# Danio rerio 2-methoxy-6-polyprenyl-1,4-benzoquinol methylase, mitochondrial (coq5) [Q66L51]

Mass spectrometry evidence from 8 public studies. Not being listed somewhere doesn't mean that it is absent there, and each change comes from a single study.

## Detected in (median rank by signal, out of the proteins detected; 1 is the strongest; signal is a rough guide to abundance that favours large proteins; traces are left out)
- ventricle; #1100 of 5000 (1 study)
- brain; #510 of 800 (1 study)
- retina; #720 of 1300 (1 study)
- atrium; #1500 of 5300 (1 study)
- PAC2 cells; #2400 of 6400 (1 study)
- liver; #2500 of 5200 (1 study)
- sperm; #2600 of 4700 (1 study)
- larval trunk; #3600 of 5700 (1 study)
- embryo; #4400 of 7700 (1 study)